## Polr1d – DNA-directed RNA polymerases I and III subunit RPAC2 in Mus musculus

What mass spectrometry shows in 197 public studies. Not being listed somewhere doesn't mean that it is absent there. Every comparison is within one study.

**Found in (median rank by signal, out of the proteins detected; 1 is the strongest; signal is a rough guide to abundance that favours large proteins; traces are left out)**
• E0771 cells  rank 360 of 6000 (1 study)
• pluripotent stem cells  rank 860 of 7000 (1 study)
• hepatoma cells  rank 1500 of 8600 (1 study)
• large intestine  rank 1600 of 7300 (1 study)
• mIMCD3 cells  rank 1500 of 5400 (1 study)
• stomach  rank 1800 of 7100 (1 study)
• small cell lung cancer cells  rank 1700 of 5700 (1 study)
• retinal progenitor cells  rank 1600 of 4700 (1 study)
• pancreatic cancer cells  rank 2100 of 7100 (1 study)
• spermatogonia  rank 1900 of 5900 (2 studies, 1400 to 2500)
• pancreatic cancer organoids  rank 1800 of 5100 (1 study)
• kidney medullary cells  rank 1700 of 4200 (1 study)
• Pfa1 embryonic fibroblasts  rank 1200 of 1900 (1 study)
• Pfa1 cells  rank 1800 of 4100 (1 study)
• Neuro-2a cells  rank 2400 of 6900 (3 studies, 1700 to 4000)
• embryo  rank 2200 of 5700 (1 study)
• Ba/F3 cells  rank 2100 of 5300 (2 studies, 2000 to 2200)
• gonadal adipose tissue  rank 2300 of 6400 (1 study)
• neuroblastoma tumor  rank 2700 of 8200 (2 studies, 2200 to 3200)
• CD8+ T cells  rank 2400 of 6800 (11 studies, middle half 2100 to 3300)
• embryonic stem cells  rank 2100 of 5000 (24 studies, middle half 1500 to 2500)
• BMA3.1A7 cells  rank 2300 of 5500 (1 study)
• preCFU-E bone marrow progenitors  rank 2100 of 4400 (1 study)
• CGR8 cells  rank 2400 of 6000 (1 study)
• spermatocytes  rank 2600 of 7000 (1 study)
• MEF cells  rank 2300 of 5100 (1 study)
• J774A.1 cells  rank 2500 of 5900 (1 study)
• MIN6 cells  rank 2900 of 8300 (1 study)
• Hepa 1-6 cells  rank 2500 of 6100 (2 studies, 1300 to 3700)
• blood progenitor cells  rank 2900 of 8300 (1 study)
• head  rank 2500 of 5800 (1 study)
• morula  rank 2200 of 4300 (2 studies, 1300 to 3000)
• lung adenocarcinoma cells  rank 2500 of 5500 (1 study)
• BV-2 cells  rank 2600 of 6200 (3 studies, 2600 to 3000)
• hematopoietic progenitor cells  rank 2700 of 6600 (1 study)
• fibroblasts  rank 2400 of 4800 (1 study)
• bone marrow  rank 3000 of 7600 (2 studies, 2400 to 3600)
• embryonic fibroblasts  rank 2800 of 6400 (17 studies, middle half 2100 to 3200)
• immortalized bone marrow-derived macrophages  rank 2500 of 5100 (3 studies, 1700 to 3100)
• adipose tissue  rank 2800 of 6500 (1 study)
• hepatocytes  rank 2900 of 6600 (3 studies, 2600 to 4600)
• IMG microglial cells  rank 3100 of 7700 (2 studies, 2800 to 3400)
• MutuDC cells  rank 2800 of 6400 (1 study)
• Hoxb8 progenitor cells  rank 2500 of 4800 (1 study)
• microglia  rank 3100 of 7200 (4 studies, 2500 to 4200)
• small intestine  rank 2800 of 6000 (2 studies, 1600 to 4000)
• Th2 cells  rank 3100 of 7200 (1 study)
• RAW264.7 cells  rank 2900 of 6200 (1 study)
• testis  rank 3400 of 8400 (3 studies, 3200 to 4100)
• cardiac outflow tract  rank 3000 of 6200 (1 study)
• liver-recruited macrophages  rank 2600 of 4600 (1 study)
• NIH-3T3 cells  rank 3200 of 6800 (2 studies, 2800 to 3600)
• gastruloids  rank 2800 of 5000 (1 study)
• colon epithelial cells  rank 2700 of 4700 (1 study)
• CD4+ T cells  rank 3200 of 6600 (6 studies, 1700 to 4900)
• C2C12 cells  rank 3400 of 7200 (1 study)
• natural killer cells  rank 2700 of 4600 (2 studies, 2400 to 3100)
• primary myoblasts  rank 2900 of 5000 (2 studies, 2900 to 3000)
• round spermatids  rank 3200 of 6100 (2 studies, 3000 to 3500)
• cytotoxic T cells  rank 3400 of 6600 (5 studies, 2900 to 4100)
• colon  rank 3900 of 8700 (2 studies, 3700 to 4100)
• astrocytes  rank 3500 of 6800 (2 studies, 2600 to 4300)
• activated B cells  rank 3800 of 7800 (2 studies, 3700 to 3800)
• blastocyst  rank 2900 of 4400 (3 studies, 1800 to 3100)
• somites  rank 3700 of 7500 (1 study)
• activated CD4+ T cells  rank 3000 of 4800 (1 study)
• glomerulus  rank 3700 of 7400 (2 studies, 3100 to 4300)
• kidney  rank 3600 of 6700 (3 studies, 3200 to 4100)
• T-cell blasts  rank 2900 of 4100 (1 study)
• subcutaneous white adipose tissue  rank 3700 of 7100 (2 studies, 2200 to 5200)
• T cells  rank 3800 of 7400 (1 study)
• iKras PDAC cells  rank 3200 of 5100 (1 study)
• mini-oocytes  rank 3500 of 6000 (1 study)
• lymph node T cells  rank 3700 of 7000 (1 study)
• activated splenocytes  rank 3200 of 5000 (1 study)
• anterior presomitic mesoderm  rank 3900 of 7500 (1 study)
• embryonic cerebral cortex  rank 3500 of 6200 (2 studies, 3400 to 3700)
• posterior presomitic mesoderm  rank 3900 of 7400 (1 study)
• LLC cells  rank 3400 of 5500 (1 study)
• spleen  rank 4100 of 7800 (6 studies, 2100 to 6000)
• AML cells  rank 3500 of 5600 (1 study)
• lung fibroblasts  rank 4000 of 7100 (1 study)
• spinal cord stem cell cultures  rank 4100 of 7700 (1 study)
• liver  rank 3900 of 6800 (8 studies, middle half 3500 to 4500)
• lung tumor  rank 3600 of 5500 (1 study)
• spinal cord macrophages  rank 4500 of 8400 (1 study)
• paw skin  rank 4100 of 6900 (2 studies, 3800 to 4400)
• immortalized macrophages  rank 3400 of 4900 (1 study)
• ovary  rank 4500 of 7900 (1 study)
• B16 cells  rank 3800 of 5600 (1 study)
• ML-1 cells  rank 4300 of 7000 (1 study)
• peritoneal macrophages  rank 4200 of 6800 (1 study)
• thoracic aorta  rank 4600 of 7900 (1 study)
• B16-F10 cells  rank 4500 of 7400 (1 study)
• B cells  rank 4300 of 6800 (2 studies, 3800 to 4800)
• mast cells  rank 4400 of 6600 (1 study)
• intestinal epithelial cells  rank 4600 of 7300 (1 study)
• kidney tubules  rank 4500 of 6600 (1 study)
• lung  rank 5000 of 8300 (2 studies, 3600 to 6500)
• intestine  rank 4900 of 7800 (2 studies, 4500 to 5300)
• cortical neurons  rank 4900 of 7700 (2 studies, 4800 to 4900)
• brain  rank 4900 of 7900 (2 studies, 4400 to 5400)
• cerebral cortex  rank 4800 of 7000 (1 study)
• thymus  rank 5400 of 8000 (1 study)
• glomeruli  rank 6500 of 9700 (1 study)

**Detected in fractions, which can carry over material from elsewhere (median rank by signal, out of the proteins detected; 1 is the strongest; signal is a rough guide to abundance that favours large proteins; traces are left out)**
• pachytene/diplotene/diakinesis spermatocytes, chromatin  rank 420 of 2000 (1 study)
• embryonic stem cells, chromatin  rank 940 of 4200 (3 studies, 630 to 1700)
• cerebral cortex, cytosol  rank 1500 of 8200 (1 study)
• embryonic stem cells, nucleus  rank 1800 of 6700 (1 study)

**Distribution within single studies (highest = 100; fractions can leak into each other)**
• blastocyst 100, morula 85, 8-cell embryo 62, late 2-cell embryo 52, down to 4-cell embryo 27
• large intestine 100, small intestine 96, stomach 83, subcutaneous white adipose tissue 76, down to liver 23

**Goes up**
• 8-cell embryo vs 4-cell embryo [mouse oocytes and preimplantation embryos]: 2× (n=3)
• activated vs naive [primary B cells from mouse lymph nodes]: 1.7× (n=3)
• LPS and IL-4 (24 h) vs naive [CD19+ B cells sorted from lymph nodes of adult C57BL/6 mice]: 2.3× (n=3)
• anti-CD40 (40 h) vs naive [B cells purified from lymph nodes of adult C57BL/6 mice]: 1.6× (n=3)
• anti-CD40 + IL-4 (40 h) vs naive [B cells purified from lymph nodes of adult C57BL/6 mice]: 1.8× (n=3)
• anti-IgM (40 h) vs naive [B cells purified from lymph nodes of adult C57BL/6 mice]: 3.4× (n=3)
• anti-IgM + anti-CD40 (40 h) vs naive [B cells purified from lymph nodes of adult C57BL/6 mice]: 3.7× (n=3); this study has 2 more such comparisons
• blastocyst vs full-grown oocyte [blastocysts from C57BL/6J female x PWK/PhJ male mice, cultured in vitro from 8-cell embryos vs full-grown oocytes of C57BL/6J female mice]: quantified only in Blastocyst (n=2)
• leukemia with heterozygous mutant IL7R vs control pro/pre-B cells [sorted CD45-intermediate B220-intermediate IgM-negative pro- and pre-B cell precursors from bone marrow of mice]: 2× (n=3)
• leukemia with homozygous mutant IL7R vs control pro/pre-B cells [sorted CD45-intermediate B220-intermediate IgM-negative pro- and pre-B cell precursors from bone marrow of mice]: 2.1× (n=3)
• CD3/CD28 activation for 24 h vs non-stimulated, empty vector [primary CD4+ T cells from mice transduced with an empty vector]: 1.7× (n=4)
• CD3/CD28 activation for 48 h vs non-stimulated, empty vector [primary CD4+ T cells from mice transduced with an empty vector]: 1.7× (n=4)
• CD3/CD28 stimulation for 48 h vs not stimulated, Foxk1 knockout [CD8+ T cells from wild-type mice]: 1.8× (n=4)
• wild-type C. rodentium-attached cells (6 dpi) vs uninfected [EpCAM+ colonic epithelial cells sorted from distal colon of C57BL/6 mice]: 1.7× (n=3)
• CRM12 C. rodentium-attached cells (6 dpi) vs uninfected [EpCAM+ colonic epithelial cells sorted from distal colon of C57BL/6 mice]: 1.6× (n=3)
• day 3 vs day 0 of reprogramming, wild-type [mouse embryonic fibroblasts and early iPSC colonies during reprogramming with Yamanaka factors]: 1.7× (n=3)
• 48 h of epiblast-like cell induction vs untreated [mouse embryonic stem cells (E14TG2a) differentiated towards epiblast-like cells]: 1.6× (n=4)
• 48 h vs 0 h [mouse embryonic stem cell-derived gastruloids]: 1.6× (n=3)
• LPS (6 h) vs untreated [immortalized mouse macrophages (wild type)]: 3.5× (n=3)
• LPS (24 h) vs untreated [immortalized mouse macrophages (wild type)]: 3.1× (n=3)
• wild-type Citrobacter rodentium infection vs uninfected [intestinal epithelial cells isolated from the colon of mice]: 1.6× (n=2)
• sepsis-associated acute kidney injury vs sepsis without kidney injury, both 24 h after LPS [kidney of adult male C57BL/6 mice]: 1.8× (n=6)
• CCl4 vs olive oil control [liver of male C57BL/6 mice]: 1.5× (n=3)

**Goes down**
• quizartinib (24 h) vs untreated [mouse Ba/F3 cells expressing FLT3-ITD with the insertion in the juxtamembrane domain]: 1.6× (n=4)
• C. rodentium-attached vs non-attached cells, wild-type infection at 6 dpi [EpCAM+ colonic epithelial cells sorted from distal colon of C57BL/6 mice]: 1.4× (n=3)
• ZNG1 mutant vs wild type, both with Beng50 [cultured mouse cells with mutant ZNG1 vs cultured mouse cells with wild-type ZNG1]: 1.9× (n=4)
• day 4 neutrophils vs day 0 progenitors, control cells [neutrophils differentiated from mouse Hoxb8 cells for 4 days vs mouse Hoxb8 cell-derived progenitors, before differentiation]: quantified only in d0 control (n=3)
• 4 weeks vs 1 week of age [kidney of C57BL/6J mice]: 1.6× (n=10)
• NPLC0393 vs no NPLC0393, both with CCl4 [liver of male C57BL/6 mice]: 1.6× (n=3)
• ERK inhibitor (24 h) vs DMSO [primary myoblasts isolated from mouse gastrocnemius muscle and expanded in culture]: 2.1× (n=3)

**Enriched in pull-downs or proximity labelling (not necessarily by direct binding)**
• wild-type bait pull-down vs control pull-down [affinity pull-downs from cultured mouse cells]: quantified only in wild-type bait (n=3)
• ADNP2-Avi-3xFLAG pull-down vs untagged parental control [streptavidin pull-downs from mouse embryonic stem cells]: 2.4× (n=3)
• poly(A:U) vs poly(U) [nucleic acid affinity pull-downs from lysates of mouse RAW 264.7 macrophages]: 86× (n=4)

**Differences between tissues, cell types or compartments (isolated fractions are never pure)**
• nucleus vs whole cell input [mouse neural stem cells]: 1.7× higher (n=4)